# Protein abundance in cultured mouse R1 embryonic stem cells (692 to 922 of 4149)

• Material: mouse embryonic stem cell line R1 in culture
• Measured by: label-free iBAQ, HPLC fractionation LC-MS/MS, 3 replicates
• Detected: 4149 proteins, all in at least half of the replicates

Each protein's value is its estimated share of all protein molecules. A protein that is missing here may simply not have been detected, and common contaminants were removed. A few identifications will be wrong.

Thioredoxin, mitochondrial (Txn2) [P97493]: 0.025%; E3 ubiquitin-protein ligase MARCHF5 (Marchf5) [Q3KNM2]: 0.025%; Actin-related protein 2/3 complex subunit 4 (Arpc4) [P59999]: 0.025%; Succinyl-CoA:3-ketoacid coenzyme A transferase 1, mitochondrial (Oxct1) [Q9D0K2]: 0.025%; Pyruvate carboxylase, mitochondrial (Pc) [Q05920]: 0.025%; Mannose-P-dolichol utilization defect 1 protein (Mpdu1) [Q9R0Q9]: 0.025%; Signal recognition particle receptor subunit beta (Srprb) [P47758]: 0.025%; Erlin-2 (Erlin2) [Q8BFZ9]: 0.025%; Very long-chain specific acyl-CoA dehydrogenase, mitochondrial (Acadvl) [P50544]: 0.025%; Sorting nexin-3 (Snx3) [O70492]: 0.025%; G-rich sequence factor 1 (Grsf1) [Q8C5Q4]: 0.025%; Tubulin beta-2B chain (Tubb2b) [Q9CWF2]: 0.024%; Dolichyl-diphosphooligosaccharide--protein glycosyltransferase subunit DAD1 (Dad1) [P61804]: 0.024%; Sterol carrier protein 2 (Scp2) [P32020]: 0.024%; Peptidyl-prolyl cis-trans isomerase FKBP2 (Fkbp2) [P45878]: 0.024%; PRA1 family protein 3 (Arl6ip5) [Q8R5J9]: 0.024%; THO complex subunit 4 (Alyref) [O08583]: 0.024%; Importin subunit beta-1 (Kpnb1) [P70168]: 0.024%; Aspartate--tRNA ligase, mitochondrial (Dars2) [Q8BIP0]: 0.024%.
Synaptosomal-associated protein 23 (Snap23) [O09044]: 0.024%; Large ribosomal subunit protein mL63 (Mrpl57) [Q9CQF8]: 0.024%; Lipoyl synthase, mitochondrial (Lias) [Q99M04]: 0.024%; Histone acetyltransferase type B catalytic subunit (Hat1) [Q8BY71]: 0.024%; Protein dpy-30 homolog (Dpy30) [Q99LT0]: 0.024%; Enoyl-[acyl-carrier-protein] reductase, mitochondrial (Mecr) [Q9DCS3]: 0.024%; NHP2-like protein 1 (Snu13) [Q9D0T1]: 0.024%; Large ribosomal subunit protein uL3m (Mrpl3) [Q99N95]: 0.024%; Small COPII coat GTPase SAR1B (Sar1b) [Q9CQC9]: 0.024%; Thioredoxin-related transmembrane protein 1 (Tmx1) [Q8VBT0]: 0.024%; Prostaglandin E synthase 3 (Ptges3) [Q9R0Q7]: 0.024%; GTPase Era, mitochondrial (Eral1) [Q9CZU4]: 0.024%; Protein lin-28 homolog A (Lin28a) [Q8K3Y3]: 0.024%; Phosphatidylserine decarboxylase proenzyme, mitochondrial (Pisd) [Q8BSF4]: 0.024%; ADP-ribosylation factor 6 (Arf6) [P62331]: 0.024%; Reticulocalbin-3 (Rcn3) [Q8BH97]: 0.023%; 14-3-3 protein eta (Ywhah) [P68510]: 0.023%; Proliferating cell nuclear antigen (Pcna) [P17918]: 0.023%; DNA repair nuclease/redox regulator APEX1 (Apex1) [P28352]: 0.023%.
Transcription elongation factor, mitochondrial (Tefm) [Q5SSK3]: 0.023%; Ras-related protein Ral-B (Ralb) [Q9JIW9]: 0.023%; NAD kinase 2, mitochondrial (Nadk2) [Q8C5H8]: 0.023%; Prosaposin (Psap) [Q61207]: 0.023%; FAD-linked sulfhydryl oxidase ALR (Gfer) [P56213]: 0.023%; Coatomer subunit zeta-1 (Copz1) [P61924]: 0.023%; Laminin subunit gamma-1 (Lamc1) [P02468]: 0.023%; Aspartate--tRNA ligase, cytoplasmic (Dars1) [Q922B2]: 0.023%; Deleted in azoospermia-like (Dazl) [Q64368]: 0.023%; Transcriptional activator protein Pur-alpha (Pura) [P42669]: 0.023%; A-kinase anchor protein 12 (Akap12) [Q9WTQ5]: 0.023%; Serine/arginine-rich splicing factor 7 (Srsf7) [Q8BL97]: 0.023%; Small ribosomal subunit protein mS26 (Mrps26) [Q80ZS3]: 0.023%; Cell division control protein 42 homolog (Cdc42) [P60766]: 0.023%; Small ribosomal subunit protein uS5m (Mrps5) [Q99N87]: 0.023%; S-phase kinase-associated protein 1 (Skp1) [Q9WTX5]: 0.023%; BolA-like protein 1 (Bola1) [Q9D8S9]: 0.023%; Tropomyosin alpha-1 chain (Tpm1) [P58771]: 0.023%; Mitochondrial inner membrane protein OXA1L (Oxa1l) [Q8BGA9]: 0.023%.
Protein YIPF5 (Yipf5) [Q9EQQ2]: 0.022%; Small ribosomal subunit protein uS15m (Mrps15) [Q9DC71]: 0.022%; Oxidoreductase NAD-binding domain-containing protein 1 (Oxnad1) [Q8VE38]: 0.022%; 3-mercaptopyruvate sulfurtransferase (Mpst) [Q99J99]: 0.022%; Lanosterol 14-alpha demethylase (Cyp51a1) [Q8K0C4]: 0.022%; Parkinson disease protein 7 homolog (Park7) [Q99LX0]: 0.022%; Bcl-2-like protein 13 (Bcl2l13) [P59017]: 0.022%; Vesicle-associated membrane protein-associated protein B (Vapb) [Q9QY76]: 0.022%; Complex I intermediate-associated protein 30, mitochondrial (Ndufaf1) [Q9CWX2]: 0.022%; Vesicular integral-membrane protein VIP36 (Lman2) [Q9DBH5]: 0.022%; FAS-associated factor 2 (Faf2) [Q3TDN2]: 0.022%; Mitochondrial fission factor (Mff) [Q6PCP5]: 0.022%; Serine--tRNA ligase, mitochondrial (Sars2) [Q9JJL8]: 0.022%; Casein kinase II subunit beta (Csnk2b) [P67871]: 0.022%; Peptidyl-prolyl cis-trans isomerase FKBP1A (Fkbp1a) [P26883]: 0.022%; AP-2 complex subunit beta (Ap2b1) [Q9DBG3]: 0.022%; Transcription elongation factor A protein 1 (Tcea1) [P10711]: 0.022%; GTPase ERas (Eras) [Q7TN89]: 0.022%; Actin-related protein 2/3 complex subunit 1B (Arpc1b) [Q9WV32]: 0.022%.
Small ribosomal subunit protein bS21m (Mrps21) [P58059]: 0.022%; Spectrin alpha chain, non-erythrocytic 1 (Sptan1) [P16546]: 0.022%; Myeloid-derived growth factor (Mydgf) [Q9CPT4]: 0.021%; Large ribosomal subunit protein mL55 (Mrpl55) [Q9CZ83]: 0.021%; SPARC (Sparc) [P07214]: 0.021%; Glutathione peroxidase 1 (Gpx1) [P11352]: 0.021%; Short/branched chain specific acyl-CoA dehydrogenase, mitochondrial (Acadsb) [Q9DBL1]: 0.021%; Platelet-derived growth factor receptor beta (Pdgfrb) [P05622]: 0.021%; Creatine kinase B-type (Ckb) [Q04447]: 0.021%; Succinate dehydrogenase [ubiquinone] cytochrome b small subunit, mitochondrial (Sdhd) [Q9CXV1]: 0.021%; Protein SCO1 homolog, mitochondrial (Sco1) [Q5SUC9]: 0.021%; Tubulin alpha-1C chain (Tuba1c) [P68373]: 0.021%; Thymidylate kinase (Dtymk) [P97930]: 0.021%; Procollagen-lysine,2-oxoglutarate 5-dioxygenase 2 (Plod2) [Q9R0B9]: 0.021%; Lamina-associated polypeptide 2, isoforms beta/delta/epsilon/gamma (Tmpo) [Q61029]: 0.021%; T-complex protein 1 subunit eta (Cct7) [P80313]: 0.021%; Large ribosomal subunit protein uL30m (Mrpl30) [Q9D7N6]: 0.021%; Xaa-Pro aminopeptidase 3 (Xpnpep3) [B7ZMP1]: 0.021%; Methylmalonate-semialdehyde/malonate-semialdehyde dehydrogenase [acylating], mitochondrial (Aldh6a1) [Q9EQ20]: 0.021%.
Beta-actin-like protein 2 (Actbl2) [Q8BFZ3]: 0.021%; Peptidyl-prolyl cis-trans isomerase NIMA-interacting 1 (Pin1) [Q9QUR7]: 0.021%; Uridine phosphorylase 1 (Upp1) [P52624]: 0.021%; T-complex protein 1 subunit epsilon (Cct5) [P80316]: 0.02%; Inosine-5'-monophosphate dehydrogenase 2 (Impdh2) [P24547]: 0.02%; Eukaryotic translation initiation factor 3 subunit I (Eif3i) [Q9QZD9]: 0.02%; Nucleolar protein 56 (Nop56) [Q9D6Z1]: 0.02%; Peptidyl-prolyl cis-trans isomerase FKBP9 (Fkbp9) [Q9Z247]: 0.02%; NFU1 iron-sulfur cluster scaffold homolog, mitochondrial (Nfu1) [Q9QZ23]: 0.02%; Transgelin-2 (Tagln2) [Q9WVA4]: 0.02%; Developmental pluripotency-associated protein 5A (Dppa5a) [Q9CQS7]: 0.02%; tRNA methyltransferase 10 homolog C (Trmt10c) [Q3UFY8]: 0.02%; Signal recognition particle 14 kDa protein (Srp14) [P16254]: 0.02%; Fascin (Fscn1) [Q61553]: 0.02%; Filamin-B (Flnb) [Q80X90]: 0.02%; Cyclin-dependent kinase 1 (Cdk1) [P11440]: 0.02%; Catenin delta-1 (Ctnnd1) [P30999]: 0.02%; BOS complex subunit NOMO1 (Nomo1) [Q6GQT9]: 0.02%; Zinc finger protein 706 (Znf706) [Q9D115]: 0.02%.
RNA binding motif protein, X-linked-like-1 (Rbmxl1) [Q91VM5]: 0.02%; Prolyl 4-hydroxylase subunit alpha-2 (P4ha2) [Q60716]: 0.02%; Valine--tRNA ligase (Vars1) [Q9Z1Q9]: 0.02%; BOS complex subunit NCLN (Ncln) [Q8VCM8]: 0.02%; Transducin beta-like protein 2 (Tbl2) [Q9R099]: 0.02%; Ribose-phosphate pyrophosphokinase 1 (Prps1) [Q9D7G0]: 0.02%; Nucleoplasmin-3 (Npm3) [Q9CPP0]: 0.02%; Regulator of nonsense transcripts 1 (Upf1) [Q9EPU0]: 0.02%; Guanine nucleotide-binding protein subunit alpha-11 (Gna11) [P21278]: 0.02%; Malonyl-CoA-acyl carrier protein transacylase, mitochondrial (Mcat) [Q8R3F5]: 0.019%; Undifferentiated embryonic cell transcription factor 1 (Utf1) [Q6J1H4]: 0.019%; Eukaryotic translation initiation factor 4 gamma 1 (Eif4g1) [Q6NZJ6]: 0.019%; N-alpha-acetyltransferase 50 (Naa50) [Q6PGB6]: 0.019%; Acyl-CoA-binding protein (Dbi) [P31786]: 0.019%; Lactadherin (Mfge8) [P21956]: 0.019%; RNA-binding protein 8A (Rbm8a) [Q9CWZ3]: 0.019%; V-type proton ATPase subunit d 1 (Atp6v0d1) [P51863]: 0.019%; Nucleolar protein 58 (Nop58) [Q6DFW4]: 0.019%; Large ribosomal subunit protein bL20m (Mrpl20) [Q9CQL4]: 0.019%.
Large ribosomal subunit protein mL64 (Gadd45gip1) [Q9CR59]: 0.019%; Mitochondrial import inner membrane translocase subunit Tim29 (Timm29) [Q8BGX2]: 0.019%; Eukaryotic translation initiation factor 2A (Eif2a) [Q8BJW6]: 0.019%; Phenylalanine--tRNA ligase alpha subunit (Farsa) [Q8C0C7]: 0.019%; Transmembrane protein 256 (Tmem256) [Q5F285]: 0.019%; Rho GDP-dissociation inhibitor 1 (Arhgdia) [Q99PT1]: 0.019%; Large ribosomal subunit protein uL14m (Mrpl14) [Q9D1I6]: 0.019%; Acidic leucine-rich nuclear phosphoprotein 32 family member B (Anp32b) [Q9EST5]: 0.019%; Nucleolar RNA helicase 2 (Ddx21) [Q9JIK5]: 0.019%; Succinate dehydrogenase assembly factor 2, mitochondrial (Sdhaf2) [Q8C6I2]: 0.019%; CDGSH iron-sulfur domain-containing protein 3, mitochondrial (Cisd3) [B1AR13]: 0.019%; Peptidyl-prolyl cis-trans isomerase C (Ppic) [P30412]: 0.019%; Large ribosomal subunit protein uL29m (Mrpl47) [Q8K2Y7]: 0.019%; NADH-cytochrome b5 reductase 1 (Cyb5r1) [Q9DB73]: 0.019%; Dolichyl-diphosphooligosaccharide--protein glycosyltransferase subunit STT3A (Stt3a) [P46978]: 0.019%; Transformer-2 protein homolog beta (Tra2b) [P62996]: 0.019%; RNA transcription, translation and transport factor protein (RTRAF) [Q9CQE8]: 0.018%; ER membrane protein complex subunit 2 (Emc2) [Q9CRD2]: 0.018%; Large ribosomal subunit protein mL42 (Mrpl42) [Q9CPV3]: 0.018%.
Mitochondrial ornithine transporter 1 (Slc25a15) [Q9WVD5]: 0.018%; Transmembrane protein 33 (Tmem33) [Q9CR67]: 0.018%; RNA-splicing ligase RtcB homolog (Rtcb) [Q99LF4]: 0.018%; Ubiquitin-conjugating enzyme E2 D3 (Ube2d3) [P61079]: 0.018%; Phospholipid hydroperoxide glutathione peroxidase GPX4 (Gpx4) [O70325]: 0.018%; Omega-amidase NIT2 (Nit2) [Q9JHW2]: 0.018%; Phosphatidylethanolamine-binding protein 1 (Pebp1) [P70296]: 0.018%; Endoplasmic reticulum-Golgi intermediate compartment protein 1 (Ergic1) [Q9DC16]: 0.018%; Serine/arginine-rich splicing factor 2 (Srsf2) [Q62093]: 0.018%; Mitochondrial fission regulator 1-like (Mtfr1l) [Q9CWE0]: 0.018%; U5 small nuclear ribonucleoprotein 40 kDa protein (Snrnp40) [Q6PE01]: 0.018%; AP-2 complex subunit mu (Ap2m1) [P84091]: 0.018%; Transmembrane protein 126A (Tmem126a) [Q9D8Y1]: 0.018%; Small ribosomal subunit protein mS33 (Mrps33) [Q9D2R8]: 0.018%; Bcl-2 homologous antagonist/killer (Bak1) [O08734]: 0.018%; Mitochondrial import inner membrane translocase subunit Tim8 B (Timm8b) [P62077]: 0.018%; ATP-dependent RNA helicase A (Dhx9) [O70133]: 0.018%; Small ribosomal subunit protein mS37 (Chchd1) [Q9CQA6]: 0.018%; KH domain-containing, RNA-binding, signal transduction-associated protein 1 (Khdrbs1) [Q60749]: 0.018%.
ATP-dependent RNA helicase SUPV3L1, mitochondrial (Supv3l1) [Q80YD1]: 0.018%; CUGBP Elav-like family member 1 (Celf1) [P28659]: 0.018%; Mitotic checkpoint protein BUB3 (Bub3) [Q9WVA3]: 0.018%; Cathepsin B (Ctsb) [P10605]: 0.018%; Peptidyl-prolyl cis-trans isomerase FKBP4 (Fkbp4) [P30416]: 0.018%; Evolutionarily conserved signaling intermediate in Toll pathway, mitochondrial (Ecsit) [Q9QZH6]: 0.018%; Protein FAM3C (Fam3c) [Q91VU0]: 0.018%; Peroxisomal membrane protein PEX14 (Pex14) [Q9R0A0]: 0.018%; Fatty acid CoA ligase Acsl3 (Acsl3) [Q9CZW4]: 0.017%; Histone-binding protein RBBP7 (Rbbp7) [Q60973]: 0.017%; Pyruvate dehydrogenase protein X component, mitochondrial (Pdhx) [Q8BKZ9]: 0.017%; BCL2/adenovirus E1B 19 kDa protein-interacting protein 3-like (Bnip3l) [Q9Z2F7]: 0.017%; Long-chain specific acyl-CoA dehydrogenase, mitochondrial (Acadl) [P51174]: 0.017%; Translational activator of cytochrome c oxidase 1 (Taco1) [Q8K0Z7]: 0.017%; Lysosome-associated membrane glycoprotein 1 (Lamp1) [P11438]: 0.017%; ATP-binding cassette sub-family E member 1 (Abce1) [P61222]: 0.017%; Spectrin beta chain, non-erythrocytic 1 (Sptbn1) [Q62261]: 0.017%; 2,4-dienoyl-CoA reductase [(3E)-enoyl-CoA-producing], mitochondrial (Decr1) [Q9CQ62]: 0.017%; Far upstream element-binding protein 1 (Fubp1) [Q91WJ8]: 0.017%.
Ras-related protein Rab-35 (Rab35) [Q6PHN9]: 0.017%; NADPH:adrenodoxin oxidoreductase, mitochondrial (Fdxr) [Q61578]: 0.017%; Very-long-chain (3R)-3-hydroxyacyl-CoA dehydratase 2 (Hacd2) [Q9D3B1]: 0.017%; Small COPII coat GTPase SAR1A (Sar1a) [P36536]: 0.017%; Y-box-binding protein 3 (Ybx3) [Q9JKB3]: 0.017%; Eukaryotic translation initiation factor 3 subunit H (Eif3h) [Q91WK2]: 0.017%; Putative helicase MOV-10 (Mov10) [P23249]: 0.017%; Laminin subunit beta-1 (Lamb1) [P02469]: 0.017%; DNA topoisomerase 2-alpha (Top2a) [Q01320]: 0.017%; 26S proteasome non-ATPase regulatory subunit 14 (Psmd14) [O35593]: 0.017%; Ataxin-2-like protein (Atxn2l) [Q7TQH0]: 0.017%; Methylcrotonoyl-CoA carboxylase beta chain, mitochondrial (Mccc2) [Q3ULD5]: 0.017%; Thioredoxin-like protein 1 (Txnl1) [Q8CDN6]: 0.017%; DnaJ homolog subfamily A member 1 (Dnaja1) [P63037]: 0.017%; Eukaryotic translation initiation factor 4H (Eif4h) [Q9WUK2]: 0.017%; Phosphatidate cytidylyltransferase, mitochondrial (Tamm41) [Q3TUH1]: 0.017%; 3-hydroxyisobutyryl-CoA hydrolase, mitochondrial (Hibch) [Q8QZS1]: 0.017%; Large ribosomal subunit protein mL62 (Mrpl58) [Q8R035]: 0.017%; Hepatoma-derived growth factor (Hdgf) [P51859]: 0.017%.
Aspartyl/asparaginyl beta-hydroxylase (Asph) [Q8BSY0]: 0.017%; Teratocarcinoma-derived growth factor (Cripto) [P51865]: 0.017%; Monocarboxylate transporter 1 (Slc16a1) [P53986]: 0.017%; V-type proton ATPase subunit B, brain isoform (Atp6v1b2) [P62814]: 0.017%; Guanine nucleotide-binding protein G(I)/G(S)/G(O) subunit gamma-2 (Gng2) [P63213]: 0.017%; ATP synthase F(0) complex subunit a (Mtatp6) [P00848]: 0.017%; Asparagine synthetase [glutamine-hydrolyzing] (Asns) [Q61024]: 0.017%; Hydroxymethylglutaryl-CoA lyase, mitochondrial (Hmgcl) [P38060]: 0.017%; Acid ceramidase (Asah1) [Q9WV54]: 0.017%; Intercellular adhesion molecule 1 (Icam1) [P13597]: 0.016%; WD repeat-containing protein 1 (Wdr1) [O88342]: 0.016%; Poly(A) RNA polymerase, mitochondrial (Mtpap) [Q9D0D3]: 0.016%; Mitochondrial genome maintenance exonuclease 1 (Mgme1) [Q9CXC3]: 0.016%; Large ribosomal subunit protein mL48 (Mrpl48) [Q8JZS9]: 0.016%; Protein mago nashi homolog (Magoh) [P61327]: 0.016%; LYR motif-containing protein 4 (Lyrm4) [Q8K215]: 0.016%; FUN14 domain-containing protein 2 (Fundc2) [Q9D6K8]: 0.016%; Vesicle-associated membrane protein 3 (Vamp3) [P63024]: 0.016%; Mitochondrial import inner membrane translocase subunit Tim10 B (Timm10b) [Q9WV96]: 0.016%.
Aldo-keto reductase family 1 member B1 (Akr1b1) [P45376]: 0.016%; Filamin-A (Flna) [Q8BTM8]: 0.016%; Dynein light chain roadblock-type 1 (Dynlrb1) [P62627]: 0.016%.